**Transcriptional regulator, BadM/Rrf2 family (ZMO0422) in Zymomonas mobilis**

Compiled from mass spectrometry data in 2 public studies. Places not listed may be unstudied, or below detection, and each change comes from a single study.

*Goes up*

  oxygen exposure for 15 min vs anaerobic time zero [Zymomonas mobilis ZM4 cultures in minimal glucose medium]: 2.2x (n=3)
  oxygen exposure for 30 min vs anaerobic time zero [Zymomonas mobilis ZM4 cultures in minimal glucose medium]: 2.5x (n=3)
  oxygen exposure for 60 min vs anaerobic time zero [Zymomonas mobilis ZM4 cultures in minimal glucose medium]: 2.3x (n=3)
  oxygen exposure for 120 min vs anaerobic time zero [Zymomonas mobilis ZM4 cultures in minimal glucose medium]: 1.7x (n=3)
  ammonium-limited shift to N2 fixation (2 h) vs ammonium-replete control at 2 h [anaerobic minimal-medium cultures of Zymomonas mobilis ZM4 grown on glucose]: 1.7x (n=2)